Tyrosine-protein phosphatase vhp-1 (vhp-1), Caenorhabditis elegans

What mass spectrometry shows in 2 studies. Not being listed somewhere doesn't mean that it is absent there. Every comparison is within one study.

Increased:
• whole L1 larvae of Caenorhabditis elegans (wild type N2); UV-B (60 mJ/cm2, 6 h) vs mock treatment: 1.8x (n=5)
• whole L1 larvae of Caenorhabditis elegans lin-52(n771) mutants; UV-B (60 mJ/cm2, 6 h) vs mock treatment: 2.5x (n=5)
• insoluble protein aggregates from Caenorhabditis elegans; day 6 vs day 0, wild type: quantified only in wt D6 (n=3)